== Peptidase M16C associated domain-containing protein (LOC100778773), Glycine max ==

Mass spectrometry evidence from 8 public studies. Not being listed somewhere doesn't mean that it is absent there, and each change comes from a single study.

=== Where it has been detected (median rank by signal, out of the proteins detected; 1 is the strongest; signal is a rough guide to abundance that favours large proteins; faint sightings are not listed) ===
root  no. 390 of 5500 (1 study)
leaf  no. 290 of 1800 (4 studies, 92 to 530)
leaf (Glycine max with Tetranychus urticae)  no. 400 of 840 (1 study)
radicle  no. 1300 of 3100 (1 study)
seed  no. 1600 of 3500 (1 study)
alternative protein food  no. 2000 of 4300 (1 study)